Title: Major vault protein (Mvp) in Rattus norvegicus [Q62667]

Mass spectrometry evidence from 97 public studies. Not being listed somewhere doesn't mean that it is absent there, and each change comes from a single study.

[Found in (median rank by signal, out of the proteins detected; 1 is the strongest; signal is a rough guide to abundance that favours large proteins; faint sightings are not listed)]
* biotube graft | #73 of 1600 (1 study)
* NR8383 cells | #180 of 3700 (2 studies, 99 to 270)
* NR8383 macrophages | #120 of 1300 (1 study)
* cardiomyocytes | #190 of 3500 (4 studies, 96 to 520)
* spleen | #210 of 2600 (1 study)
* colon | #180 of 1800 (1 study)
* thymus | #270 of 3800 (1 study)
* left atrium | #340 of 5600 (1 study)
* right atrium | #370 of 5700 (1 study)
* neurointermediate lobe of pituitary | #440 of 7400 (2 studies, 380 to 490)
* cardiac fibroblasts | #290 of 2800 (1 study)
* INS-1 832/13 cells | #320 of 3200 (1 study)
* Sertoli cells | #400 of 4400 (1 study)
* cardiomyocyte-neuron co-culture | #300 of 2500 (1 study)
* lung | #460 of 5100 (3 studies, 400 to 560)
* heart ventricle | #300 of 2100 (1 study)
* prostate | #400 of 3900 (1 study)
* INS-1 cells | #490 of 5000 (1 study)
* INS-1E cells | #550 of 6300 (2 studies, 250 to 850)
* left ventricle | #520 of 5400 (1 study)
* kidney tubules | #570 of 5900 (1 study)
* glomerulus | #620 of 6200 (1 study)
* submandibular gland | #590 of 4700 (1 study)
* kidney | #560 of 4000 (6 studies, 350 to 680)
* right ventricle | #530 of 3200 (2 studies, 450 to 610)
* cochlea | #460 of 2000 (1 study)
* heart left ventricle | #620 of 3300 (4 studies, 190 to 880)
* atrial cardiomyocytes | #710 of 4400 (1 study)
* heart | #640 of 3200 (10 studies, middle half 500 to 750)
* liver microtissues | #340 of 880 (1 study)
* tibialis anterior muscle | #290 of 640 (1 study)
* spermatids | #870 of 4200 (1 study)
* bronchoalveolar lavage fluid | #470 of 1100 (1 study)
* skin | #400 of 780 (1 study)
* skeletal muscle | #740 of 2600 (2 studies, 730 to 750)
* oligodendrocyte precursor cells | #850 of 3400 (1 study)
* C6 cells | #540 of 1300 (1 study)
* bone marrow mesenchymal stromal cells | #1300 of 7300 (1 study)
* liver | #860 of 3300 (13 studies, middle half 650 to 1000)
* cultured neuronal cells | #1200 of 6300 (1 study)
* spermatocytes | #1100 of 4300 (1 study)
* PC12 cells | #1100 of 3600 (3 studies, 460 to 1900)
* R28 cells | #1200 of 4200 (1 study)
* spinal cord | #1300 of 5500 (4 studies, 1300 to 2100)
* primary hepatocytes | #860 of 2200 (1 study)
* trigeminal ganglion | #1400 of 4800 (1 study)
* lateral septum | #1300 of 3800 (1 study)
* plantaris muscle | #700 of 1100 (1 study)
* hippocampus | #1900 of 8000 (3 studies, 1800 to 2000)
* astrocytes | #1100 of 2200 (2 studies, 260 to 1900)
* muscle | #900 of 1400 (1 study)
* ovary | #1200 of 2400 (1 study)
* testis | #1300 of 3000 (4 studies, 1000 to 1500)
* blood | #940 of 1400 (1 study)
* cerebellum molecular layer | #2000 of 5100 (1 study)
* brain | #2200 of 6100 (2 studies, 2000 to 2400)
* cerebellar white matter | #2000 of 4900 (1 study)
* primitive heart tube | #2400 of 7100 (1 study)
* urine | #1300 of 1900 (1 study)
* nucleus accumbens | #2500 of 5900 (2 studies)
* frontal cortex | #2600 of 5800 (2 studies, 1800 to 3300)
* heart primordium | #3800 of 7200 (1 study)

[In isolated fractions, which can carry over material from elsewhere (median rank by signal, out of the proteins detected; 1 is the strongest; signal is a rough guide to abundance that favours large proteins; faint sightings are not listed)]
* C6 cells, extracellular vesicles | #17 of 140 (1 study)
* liver, microsomes | #150 of 5400 (1 study)
* spleen, extracellular matrix extract | #89 of 480 (1 study)
* right ventricle, mitochondria | #210 of 2500 (1 study)
* NR8383 cells, culture medium | #120 of 450 (1 study)
* INS-1E cells, cytoplasm | #690 of 6800 (1 study)
* PC12 cells, culture medium | #330 of 1200 (1 study)
* L6 myoblasts, membranes | #950 of 6200 (1 study)

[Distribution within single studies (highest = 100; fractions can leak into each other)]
* spleen 100, kidney 55, lung 52, heart 25, down to brain 4
* kidney 100, lung 91, skeletal muscle 69, testis 30
* microvascular fragment spheroids 100, tumor cell spheroids 49, angiotumoroids 40
* fractions of INS-1E cells: cytoplasm 100, whole 53, nucleus 5, membranes 1

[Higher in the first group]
* right brain hemisphere of postnatal day 7 Wistar rat pups; hypoxia-ischemia with placebo vs sham surgery: 13-fold (n=12)
* heart tissue of rats; 15 days vs day of myocardial infarction, untreated: 2.9-fold (n=3)
* hearts of young Sprague-Dawley rats, males and females pooled; doxorubicin vs saline: 1.5-fold (n=6)
* hippocampus of young (1.5-month-old) male rats; NHE6 knockout vs wild type: 1.8-fold (n=7)
* hippocampus of 8.5-month-old male rats; NHE6 knockout vs wild type: 1.8-fold (n=7)
* membrane-enriched fraction of rat L6 myoblast cell line differentiated into myotubes; 1 day of differentiation vs undifferentiated myoblasts: 1.3-fold (n=3)
* membrane-enriched fraction of rat L6 myoblast cell line differentiated into myotubes; 3 days of differentiation vs undifferentiated myoblasts: 2.2-fold (n=3)
* membrane-enriched fraction of rat L6 myoblast cell line differentiated into myotubes; 7-day myotubes vs undifferentiated myoblasts: 3.2-fold (n=3)
* primary oligodendrocyte precursor cells from neonatal rat cortex, differentiated in culture; 6 days of differentiation vs undifferentiated: 2.1-fold (n=2)
* spinal cord of adult Sprague-Dawley rats; cryoapplication spinal cord injury site vs intact (15 h): 1.5-fold (n=2)

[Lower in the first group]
* angiotumoroids of primary rat breast tumor cells co-cultured with adipose-derived microvascular fragments in low-attachment culture vs spheroids of rat adipose-derived microvascular fragments grown in low-attachment culture; angiotumoroid (tumor cells plus microvascular fragments) vs microvascular fragment spheroid: 2.5-fold (n=4)
* neonatal rat ventricular myocytes in culture; Tbx18 transduction vs GFP transduction: 1.4-fold (n=5)
* secreted proteins in the culture medium of rat PC12 cells; VAMP7 knockout vs wild type: 2.4-fold (n=3)

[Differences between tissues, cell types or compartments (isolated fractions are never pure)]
* Rattus norvegicus; brain vs liver: 2.1-fold lower (n=3)
* Rattus norvegicus; C6 glioma cells vs astrocytes: 3-fold lower (n=11)
* Rattus norvegicus; cardiac fibroblasts vs cardiomyocytes: 2.4-fold lower (n=3)
* femoral bone tissue of rats; defect callus with scaffold vs contralateral bone, non-diabetic rats, 21 days: 1.4-fold higher (n=4)
* femoral bone tissue of rats; defect callus with scaffold vs contralateral bone, diabetic rats, 21 days: 1.3-fold higher (n=4)
* Rattus norvegicus INS-1E cells; membrane fraction vs total lysate: 65-fold lower (n=3)
* Rattus norvegicus INS-1E cells; nucleus vs total lysate: 11-fold lower (n=3)
* Rattus norvegicus; kidney vs liver: 2.2-fold higher (n=3)
* Rattus norvegicus; liver vs brain: 5.6-fold higher (n=8, technical repeats)
* heart tissue of rats; right atrium vs right ventricle: 1.7-fold higher (n=3)
* Rattus norvegicus; testis vs liver, both fresh frozen: 1.6-fold lower (n=4)
* Rattus norvegicus; testis vs kidney: 3.3-fold lower (n=4)